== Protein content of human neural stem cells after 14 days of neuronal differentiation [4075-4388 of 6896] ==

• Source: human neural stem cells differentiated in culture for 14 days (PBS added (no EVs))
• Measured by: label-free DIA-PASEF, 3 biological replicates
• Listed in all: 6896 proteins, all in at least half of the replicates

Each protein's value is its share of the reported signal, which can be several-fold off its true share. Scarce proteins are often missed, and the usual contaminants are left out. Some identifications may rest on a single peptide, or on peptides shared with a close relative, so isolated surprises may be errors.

AGL (Glycogen debranching enzyme): 26 ppm; FAM76B (Protein FAM76B): 26 ppm; TPX2 (Targeting protein for Xklp2): 26 ppm; GPC6 (Glypican-6): 26 ppm; RAB3B (Ras-related protein Rab-3B): 26 ppm; RFK (Riboflavin kinase): 26 ppm; GGT7 (Glutathione hydrolase 7): 26 ppm; UTP6 (U3 small nucleolar RNA-associated protein 6 homolog): 26 ppm.
TRIP13 (Pachytene checkpoint protein 2 homolog): 26 ppm; TSPAN14 (Tetraspanin-14): 26 ppm; NBAS (NBAS subunit of NRZ tethering complex): 26 ppm; ELP2 (Elongator complex protein 2): 26 ppm; HIRA (Protein HIRA): 26 ppm; MRPS9 (Small ribosomal subunit protein uS9m): 26 ppm; GK (Glycerol kinase): 26 ppm; TPBG (Trophoblast glycoprotein): 26 ppm.
DENND4C (DENN domain-containing protein 4C): 26 ppm; ZEB2 (Zinc finger E-box-binding homeobox 2): 26 ppm; TOE1 (Target of EGR1 protein 1): 26 ppm; TDP2 (Tyrosyl-DNA phosphodiesterase 2): 26 ppm; HAUS3 (HAUS augmin-like complex subunit 3): 26 ppm; MRPS25 (Small ribosomal subunit protein mS25): 26 ppm; COL6A2 (Collagen alpha-2(VI) chain): 26 ppm; CHMP4A (Charged multivesicular body protein 4a): 26 ppm.
SLC11A2 (Natural resistance-associated macrophage protein 2): 26 ppm; SPG7 (Mitochondrial inner membrane m-AAA protease component paraplegin): 26 ppm; PIK3R1 (Phosphatidylinositol 3-kinase regulatory subunit alpha): 26 ppm; TIMM10B (Mitochondrial import inner membrane translocase subunit Tim10 B): 26 ppm; SRGAP1 (SLIT-ROBO Rho GTPase-activating protein 1): 26 ppm; RGS12 (Regulator of G-protein signaling 12): 26 ppm; RAB24 (Ras-related protein Rab-24): 26 ppm; ADI1 (Acireductone dioxygenase): 26 ppm.
RGMA (Repulsive guidance molecule A): 26 ppm; SCN3A (Sodium channel protein type 3 subunit alpha): 26 ppm; GEMIN4 (Gem-associated protein 4): 26 ppm; NME7 (Nucleoside diphosphate kinase homolog 7): 26 ppm; GMDS (GDP-mannose 4,6 dehydratase): 26 ppm; PRIM2 (DNA primase large subunit): 26 ppm; PDE10A (cAMP and cAMP-inhibited cGMP 3',5'-cyclic phosphodiesterase 10A): 26 ppm; STX4 (Syntaxin-4): 26 ppm.
CLSTN3 (Calsyntenin-3): 26 ppm; PURB (Transcriptional regulator protein Pur-beta): 26 ppm; PEG10 (Retrotransposon-derived protein PEG10): 26 ppm; AHCYL2 (Adenosylhomocysteinase 3): 26 ppm; VCPIP1 (Deubiquitinating protein VCPIP1): 26 ppm; ZNF148 (Zinc finger protein 148): 26 ppm; POLD2 (DNA polymerase delta subunit 2): 26 ppm; RTN4RL2 (Reticulon-4 receptor-like 2): 26 ppm.
CNOT7 (CCR4-NOT transcription complex subunit 7): 26 ppm; NUF2 (Kinetochore protein Nuf2): 26 ppm; PML (Protein PML): 26 ppm; DNAAF10 (Dynein axonemal assembly factor 10): 26 ppm; FAM20B (Glycosaminoglycan xylosylkinase): 26 ppm; LIN28B (Protein lin-28 homolog B): 26 ppm; ELFN1 (Protein ELFN1): 26 ppm; ELMOD2 (ELMO domain-containing protein 2): 26 ppm.
NKRF (NF-kappa-B-repressing factor): 26 ppm; LMTK3 (Serine/threonine-protein kinase LMTK3): 26 ppm; BAZ2A (Bromodomain adjacent to zinc finger domain protein 2A): 26 ppm; SEL1L (Protein sel-1 homolog 1): 26 ppm; RWDD4 (RWD domain-containing protein 4): 26 ppm; UPF2 (Regulator of nonsense transcripts 2): 26 ppm; SYNGR2 (Synaptogyrin-2): 26 ppm; CAMKK2 (Calcium/calmodulin-dependent protein kinase kinase 2): 26 ppm.
TKFC (Triokinase/FMN cyclase): 26 ppm; PCDH8 (Protocadherin-8): 26 ppm; FAM120B (Constitutive coactivator of peroxisome proliferator-activated receptor gamma): 26 ppm; FOXK2 (Forkhead box protein K2): 26 ppm; PTBP3 (Polypyrimidine tract-binding protein 3): 26 ppm; KDM4A (Lysine-specific demethylase 4A): 26 ppm; FAR1 (Fatty acyl-CoA reductase 1): 26 ppm; COL14A1 (Collagen alpha-1(XIV) chain): 26 ppm.
SELENON (Selenoprotein N): 26 ppm; STK38 (Serine/threonine-protein kinase 38): 26 ppm; PPP1R11 (E3 ubiquitin-protein ligase PPP1R11): 26 ppm; ARMC9 (LisH domain-containing protein ARMC9): 26 ppm; GGA3 (ADP-ribosylation factor-binding protein GGA3): 25 ppm; TOR1AIP2 (Torsin-1A-interacting protein 2): 25 ppm; CHAF1A (Chromatin assembly factor 1 subunit A): 25 ppm; PI4KB (Phosphatidylinositol 4-kinase beta): 25 ppm.
TSC2 (Tuberin): 25 ppm; BRPF3 (Bromodomain and PHD finger-containing protein 3): 25 ppm; CEP43 (Centrosomal protein 43): 25 ppm; STEEP1 (STING ER exit protein): 25 ppm; SGCB (Beta-sarcoglycan): 25 ppm; COX20 (Cytochrome c oxidase assembly protein COX20, mitochondrial): 25 ppm; MRPS12 (Small ribosomal subunit protein uS12m): 25 ppm; WDR36 (WD repeat-containing protein 36): 25 ppm.
NPTX2 (Neuronal pentraxin-2): 25 ppm; YAF2 (YY1-associated factor 2): 25 ppm; COASY (Bifunctional coenzyme A synthase): 25 ppm; SLC12A4 (Solute carrier family 12 member 4): 25 ppm; NEMP1 (Nuclear envelope integral membrane protein 1): 25 ppm; PXDN (Peroxidasin homolog): 25 ppm; MTMR6 (Phosphatidylinositol-3,5-bisphosphate 3-phosphatase MTMR6): 25 ppm; GFER (FAD-linked sulfhydryl oxidase ALR): 25 ppm.
MAIP1 (m-AAA protease-interacting protein 1, mitochondrial): 25 ppm; P4HA2 (Prolyl 4-hydroxylase subunit alpha-2): 25 ppm; VPS35L (VPS35 endosomal protein-sorting factor-like): 25 ppm; NT5DC1 (5'-nucleotidase domain-containing protein 1): 25 ppm; OSGEPL1 (tRNA N6-adenosine threonylcarbamoyltransferase, mitochondrial): 25 ppm; MT-CYB (Cytochrome b): 25 ppm; GPD1L (Glycerol-3-phosphate dehydrogenase 1-like protein): 25 ppm; RETREG3 (Reticulophagy regulator 3): 25 ppm.
TSPAN7 (Tetraspanin-7): 25 ppm; GALNT7 (N-acetylgalactosaminyltransferase 7): 25 ppm; IFT140 (Intraflagellar transport protein 140 homolog): 25 ppm; TUBGCP4 (Gamma-tubulin complex component 4): 25 ppm; SCN3B (Sodium channel regulatory subunit beta-3): 25 ppm; WARS2 (Tryptophan--tRNA ligase, mitochondrial): 25 ppm; PHAX (Phosphorylated adapter RNA export protein): 25 ppm; CHAF1B (Chromatin assembly factor 1 subunit B): 25 ppm.
MCCC1 (Methylcrotonoyl-CoA carboxylase subunit alpha, mitochondrial): 25 ppm; SCLY (Selenocysteine lyase): 25 ppm; ARRB1 (Beta-arrestin-1): 25 ppm; DDX56 (Probable ATP-dependent RNA helicase DDX56): 25 ppm; PLPPR3 (Phospholipid phosphatase-related protein type 3): 25 ppm; HOMER1 (Homer protein homolog 1): 25 ppm; HYPK (Huntingtin-interacting protein K): 25 ppm; RAMAC (RNA guanine-N7 methyltransferase activating subunit): 25 ppm.
SLC4A1AP (Kanadaptin): 25 ppm; P3H1 (Prolyl 3-hydroxylase 1): 25 ppm; HEBP1 (Heme-binding protein 1): 25 ppm; NOL9 (Polynucleotide 5'-hydroxyl-kinase NOL9): 25 ppm; ACYP2 (Acylphosphatase-2): 25 ppm; TCF12 (Transcription factor 12): 25 ppm; FANCI (Fanconi anemia group I protein): 25 ppm; GTF2E1 (General transcription factor IIE subunit 1): 25 ppm.
PHF3 (PHD finger protein 3): 25 ppm; ARID3A (AT-rich interactive domain-containing protein 3A): 25 ppm; DPY19L4 (Probable C-mannosyltransferase DPY19L4): 25 ppm; GLE1 (mRNA export factor GLE1): 25 ppm; MSL3 (MSL complex subunit 3): 25 ppm; COG2 (Conserved oligomeric Golgi complex subunit 2): 25 ppm; MED18 (Mediator of RNA polymerase II transcription subunit 18): 25 ppm; FAM177A1 (Protein FAM177A1): 25 ppm.
HECTD3 (E3 ubiquitin-protein ligase HECTD3): 25 ppm; BRD8 (Bromodomain-containing protein 8): 25 ppm; HSP90AA2P (Heat shock protein HSP 90-alpha A2): 25 ppm; TNRC6C (Trinucleotide repeat-containing gene 6C protein): 25 ppm; ASAP3 (Arf-GAP with SH3 domain, ANK repeat and PH domain-containing protein 3): 25 ppm; HPCAL1 (Hippocalcin-like protein 1): 25 ppm; RMND1 (Required for meiotic nuclear division protein 1 homolog): 25 ppm; EPHA7 (Ephrin type-A receptor 7): 25 ppm.
MED6 (Mediator of RNA polymerase II transcription subunit 6): 25 ppm; OSBPL9 (Oxysterol-binding protein-related protein 9): 25 ppm; IFT74 (Intraflagellar transport protein 74 homolog): 25 ppm; GLT8D1 (Glycosyltransferase 8 domain-containing protein 1): 25 ppm; CDK7 (Cyclin-dependent kinase 7): 25 ppm; TEX264 (Testis-expressed protein 264): 25 ppm; JTB (Protein JTB): 25 ppm; EIF2AK2 (Interferon-induced, double-stranded RNA-activated protein kinase): 25 ppm.
RBSN (Rabenosyn-5): 25 ppm; TIMM21 (Mitochondrial import inner membrane translocase subunit Tim21): 25 ppm; DHRS4 (Dehydrogenase/reductase SDR family member 4): 25 ppm; CEP170B (Centrosomal protein of 170 kDa protein B): 25 ppm; TTC9C (Tetratricopeptide repeat protein 9C): 25 ppm; OTULIN (Ubiquitin thioesterase otulin): 25 ppm; SALL2 (Sal-like protein 2): 25 ppm; ALPL (Alkaline phosphatase, tissue-nonspecific isozyme): 25 ppm.
MCF2L (Guanine nucleotide exchange factor DBS): 25 ppm; TMEM147 (BOS complex subunit TMEM147): 25 ppm; BRAP (BRCA1-associated protein): 25 ppm; ABLIM1 (Actin-binding LIM protein 1): 25 ppm; WDHD1 (WD repeat and HMG-box DNA-binding protein 1): 25 ppm; KLHL42 (Kelch-like protein 42): 25 ppm; C1D (Nuclear nucleic acid-binding protein C1D): 25 ppm; VPS13A (Intermembrane lipid transfer protein VPS13A): 25 ppm.
SMYD3 (Histone-lysine N-methyltransferase SMYD3): 25 ppm; GCAT (2-amino-3-ketobutyrate coenzyme A ligase, mitochondrial): 25 ppm; RAB22A (Ras-related protein Rab-22A): 25 ppm; PHKG2 (Phosphorylase b kinase gamma catalytic chain, liver/testis isoform): 25 ppm; YAP1 (Transcriptional coactivator YAP1): 25 ppm; TM9SF1 (Transmembrane 9 superfamily member 1): 25 ppm; TGFBR1 (TGF-beta receptor type-1): 25 ppm; DDX52 (Probable ATP-dependent RNA helicase DDX52): 25 ppm.
CXXC5 (CXXC-type zinc finger protein 5): 25 ppm; B4GAT1 (Beta-1,4-glucuronyltransferase 1): 25 ppm; PTGFRN (Prostaglandin F2 receptor negative regulator): 25 ppm; TRAPPC1 (Trafficking protein particle complex subunit 1): 25 ppm; NF2 (Merlin): 25 ppm; SPECC1 (Cytospin-B): 25 ppm; BOP1 (Ribosome biogenesis protein BOP1): 25 ppm; UAP1 (UDP-N-acetylhexosamine pyrophosphorylase): 25 ppm.
NLGN1 (Neuroligin-1): 25 ppm; SLC25A17 (Peroxisomal membrane protein PMP34): 25 ppm; PPP6R2 (Serine/threonine-protein phosphatase 6 regulatory subunit 2): 25 ppm; EMSY (BRCA2-interacting transcriptional repressor EMSY): 25 ppm; INTS5 (Integrator complex subunit 5): 25 ppm; FAM98A (Protein FAM98A): 25 ppm; CCNY (Cyclin-Y): 25 ppm; EVI5L (EVI5-like protein): 25 ppm.
PVR (Poliovirus receptor): 24 ppm; WDR43 (WD repeat-containing protein 43): 24 ppm; BACH2 (Transcription regulator protein BACH2): 24 ppm; PDZD8 (PDZ domain-containing protein 8): 24 ppm; DAGLB (Diacylglycerol lipase-beta): 24 ppm; NTRK3 (NT-3 growth factor receptor): 24 ppm; CCDC43 (Coiled-coil domain-containing protein 43): 24 ppm; FAM90A20/FAM90A22/FAM90A12/… (Protein FAM90A20): 24 ppm.
EPN2 (Epsin-2): 24 ppm; CPT1A (Carnitine O-palmitoyltransferase 1, liver isoform): 24 ppm; WAPL (Wings apart-like protein homolog): 24 ppm; RMND5A (E3 ubiquitin-protein transferase RMND5A): 24 ppm; PIGBOS1 (Protein PIGBOS1): 24 ppm; DDX20 (Probable ATP-dependent RNA helicase DDX20): 24 ppm; ESF1 (ESF1 homolog): 24 ppm; PIR (Pirin): 24 ppm.
B4GALNT1 (Beta-1,4 N-acetylgalactosaminyltransferase 1): 24 ppm; CIAO2A (Cytosolic iron-sulfur assembly component 2A): 24 ppm; NDUFAF7 (Protein arginine methyltransferase NDUFAF7, mitochondrial): 24 ppm; DHX34 (Probable ATP-dependent RNA helicase DHX34): 24 ppm; GRAMD4 (GRAM domain-containing protein 4): 24 ppm; ATF2 (Cyclic AMP-dependent transcription factor ATF-2): 24 ppm; MED23 (Mediator of RNA polymerase II transcription subunit 23): 24 ppm; ERBB2 (Receptor tyrosine-protein kinase erbB-2): 24 ppm.
SORCS3 (VPS10 domain-containing receptor SorCS3): 24 ppm; ARHGEF11 (Rho guanine nucleotide exchange factor 11): 24 ppm; ARHGEF18 (Rho guanine nucleotide exchange factor 18): 24 ppm; POLR3A (DNA-directed RNA polymerase III subunit RPC1): 24 ppm; NIBAN2 (Protein Niban 2): 24 ppm; CDC26 (Anaphase-promoting complex subunit CDC26): 24 ppm; STX16 (Syntaxin-16): 24 ppm; ITM2B (Integral membrane protein 2B): 24 ppm.
SLC7A5 (Large neutral amino acids transporter small subunit 1): 24 ppm; ZEB1 (Zinc finger E-box-binding homeobox 1): 24 ppm; MRPS21 (Small ribosomal subunit protein bS21m): 24 ppm; HEATR3 (HEAT repeat-containing protein 3): 24 ppm; DNAJC16 (DnaJ homolog subfamily C member 16): 24 ppm; IPO13 (Importin-13): 24 ppm; QSOX2 (Sulfhydryl oxidase 2): 24 ppm; GRK5 (G protein-coupled receptor kinase 5): 24 ppm.
RABIF (Guanine nucleotide exchange factor MSS4): 24 ppm; RIF1 (Telomere-associated protein RIF1): 24 ppm; TBCEL (Tubulin-specific chaperone cofactor E-like protein): 24 ppm; MOCS3 (Adenylyltransferase and sulfurtransferase MOCS3): 24 ppm; ERMP1 (Endoplasmic reticulum metallopeptidase 1): 24 ppm; APPL2 (DCC-interacting protein 13-beta): 24 ppm; RARS2 (Probable arginine--tRNA ligase, mitochondrial): 24 ppm; MOCS2 (Molybdopterin synthase sulfur carrier subunit): 24 ppm.
EXOSC5 (Exosome complex component RRP46): 24 ppm; PTPN13 (Tyrosine-protein phosphatase non-receptor type 13): 24 ppm; SYT7 (Synaptotagmin-7): 24 ppm; RRM2 (Ribonucleoside-diphosphate reductase subunit M2): 24 ppm; TDRD12 (Putative ATP-dependent RNA helicase TDRD12): 24 ppm, seen in 2 of 3; PRRC2B (Protein PRRC2B): 24 ppm; EFNB1 (Ephrin-B1): 24 ppm; UTP3 (Something about silencing protein 10): 24 ppm.
KIAA2013 (Uncharacterized protein KIAA2013): 24 ppm; LYPD1 (Ly6/PLAUR domain-containing protein 1): 24 ppm; DIP2C (Disco-interacting protein 2 homolog C): 24 ppm; POLA2 (DNA polymerase alpha subunit B): 24 ppm; METAP2 (Methionine aminopeptidase 2): 24 ppm; CTSC (Dipeptidyl peptidase 1): 24 ppm; MCAT (Malonyl-CoA-acyl carrier protein transacylase, mitochondrial): 24 ppm; TRAM1 (Translocating chain-associated membrane protein 1): 24 ppm.
WNK2 (Serine/threonine-protein kinase WNK2): 24 ppm; BCCIP (BRCA2 and CDKN1A-interacting protein): 24 ppm; NEK7 (Serine/threonine-protein kinase Nek7): 24 ppm; AKAP8 (A-kinase anchor protein 8): 24 ppm; TMCC1 (Transmembrane and coiled-coil domains protein 1): 24 ppm; JAG1 (Protein jagged-1): 24 ppm; MT2A/MT1G/MT1X (Metallothionein-2): 24 ppm; PLEKHA6 (Pleckstrin homology domain-containing family A member 6): 24 ppm.
MED10 (Mediator of RNA polymerase II transcription subunit 10): 24 ppm; HYCC1 (Hyccin): 24 ppm; ARHGEF10L (Rho guanine nucleotide exchange factor 10-like protein): 24 ppm; UPF3B (Regulator of nonsense transcripts 3B): 24 ppm; CHD1L (Chromodomain-helicase-DNA-binding protein 1-like): 24 ppm; BCAR1 (Breast cancer anti-estrogen resistance protein 1): 24 ppm; VPS39 (Vam6/Vps39-like protein): 24 ppm; TAF5 (Transcription initiation factor TFIID subunit 5): 24 ppm.
PUM2 (Pumilio homolog 2): 24 ppm; TCF20 (Transcription factor 20): 24 ppm; MGME1 (Mitochondrial genome maintenance exonuclease 1): 24 ppm; RBM27 (RNA-binding protein 27): 24 ppm; PROM1 (Prominin-1): 24 ppm; KIF22 (Kinesin-like protein KIF22): 24 ppm; FBXL20 (F-box/LRR-repeat protein 20): 24 ppm; UHRF2 (E3 ubiquitin-protein ligase UHRF2): 24 ppm.
ARAF (Serine/threonine-protein kinase A-Raf): 24 ppm; IMPDH1 (Inosine-5'-monophosphate dehydrogenase 1): 24 ppm; ZNF609 (Zinc finger protein 609): 24 ppm; MED24 (Mediator of RNA polymerase II transcription subunit 24): 24 ppm; NXT1 (NTF2-related export protein 1): 24 ppm; GREB1 (Protein GREB1): 24 ppm; BCKDK (Branched-chain alpha-ketoacid dehydrogenase kinase): 24 ppm; COMMD4 (COMM domain-containing protein 4): 24 ppm.
KIF2C (Kinesin-like protein KIF2C): 24 ppm; CWC27 (Spliceosome-associated protein CWC27 homolog): 24 ppm; PAK4 (Serine/threonine-protein kinase PAK 4): 24 ppm; VMA22 (Vacuolar ATPase assembly protein VMA22): 24 ppm; ITPRIP (Inositol 1,4,5-trisphosphate receptor-interacting protein): 24 ppm; RELA (Transcription factor p65): 24 ppm; ROCK1 (Rho-associated protein kinase 1): 24 ppm; OXA1L (Mitochondrial inner membrane protein OXA1L): 24 ppm.
TMLHE (Trimethyllysine dioxygenase, mitochondrial): 23 ppm; ELAPOR2 (Endosome/lysosome-associated apoptosis and autophagy regulator family member 2): 23 ppm; REEP1 (Receptor expression-enhancing protein 1): 23 ppm; LRRC20 (Leucine-rich repeat-containing protein 20): 23 ppm; ANAPC5 (Anaphase-promoting complex subunit 5): 23 ppm; CENPF (Centromere protein F): 23 ppm; C1orf122 (Uncharacterized protein C1orf122): 23 ppm; SMPD1 (Sphingomyelin phosphodiesterase): 23 ppm.
GNE (Bifunctional UDP-N-acetylglucosamine 2-epimerase/N-acetylmannosamine kinase): 23 ppm; BMERB1 (bMERB domain-containing protein 1): 23 ppm; RNASEH2A (Ribonuclease H2 subunit A): 23 ppm; WRN (Bifunctional 3'-5' exonuclease/ATP-dependent helicase WRN): 23 ppm; ACOX3 (Peroxisomal acyl-coenzyme A oxidase 3): 23 ppm; SH3GL2 (Endophilin-A1): 23 ppm; ANKZF1 (tRNA endonuclease ANKZF1): 23 ppm; PRNP (Major prion protein): 23 ppm.
TASOR (Protein TASOR): 23 ppm; SLC9A6 (Sodium/hydrogen exchanger 6): 23 ppm.